CTHT_0063180 (Hyaluronan/mRNA-binding protein domain-containing protein) in Chaetomium thermophilum

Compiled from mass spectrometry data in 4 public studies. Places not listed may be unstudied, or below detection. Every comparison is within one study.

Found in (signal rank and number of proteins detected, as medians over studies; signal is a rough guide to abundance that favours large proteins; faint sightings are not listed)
- cultured cells — no. 320 of 5000 (1 study)
- mycelium — no. 2100 of 3700 (1 study)

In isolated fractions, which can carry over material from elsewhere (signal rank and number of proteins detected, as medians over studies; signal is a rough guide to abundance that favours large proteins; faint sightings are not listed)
- cultured cells, high-molecular-weight SEC fractions — no. 210 of 3000 (1 study)

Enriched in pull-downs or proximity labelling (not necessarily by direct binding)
- anti-FLAG pull-downs from Chaetomium thermophilum membranes; SND3-TwinStrep/CCDC47-FLAG pull-down vs wild-type control pull-down: 3× (n=4)
- ribosome-pellet fraction of anti-FLAG pull-downs from Chaetomium thermophilum membranes; SND3-TwinStrep/CCDC47-FLAG pull-down vs wild-type control pull-down, both in the ribosome-pellet fraction: 2.1× (n=4)